Title: PF3D7_1235900 Pre-mRNA-splicing factor SYF1, putative in Plasmodium falciparum [A0A144A2S8]

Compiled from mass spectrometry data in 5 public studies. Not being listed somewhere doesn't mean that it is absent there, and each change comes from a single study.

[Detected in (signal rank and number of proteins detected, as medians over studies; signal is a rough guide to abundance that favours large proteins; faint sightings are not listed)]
gametocytes [no. 1100 of 3300 (2 studies, 1100 to 1200)]
cultured cells (Plasmodium falciparum with Homo sapiens) [no. 1000 of 2500 (1 study)]
asexual blood stage (Plasmodium falciparum with Homo sapiens) [no. 1800 of 5900 (1 study)]
cultured cells [no. 1600 of 3800 (2 studies)]